## PDAP1 PDGFA associated protein 1 in Equus caballus

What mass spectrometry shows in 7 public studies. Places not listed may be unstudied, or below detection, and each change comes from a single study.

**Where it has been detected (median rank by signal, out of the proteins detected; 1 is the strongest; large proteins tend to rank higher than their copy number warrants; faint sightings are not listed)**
superficial digital flexor tendon  #880 of 4600 (1 study)
common digital extensor tendon  #880 of 3800 (1 study)
left ventricle  #860 of 3600 (2 studies, 630 to 1100)
articular cartilage  #790 of 3000 (1 study)
deep digital flexor tendon  #940 of 3900 (1 study)
right atrium  #990 of 3900 (2 studies, 680 to 1300)
left atrium  #1000 of 3100 (3 studies, 660 to 1600)
right ventricle  #1300 of 4600 (1 study)
myofibroblasts  #1300 of 3200 (1 study)
endometrium  #1200 of 2000 (1 study)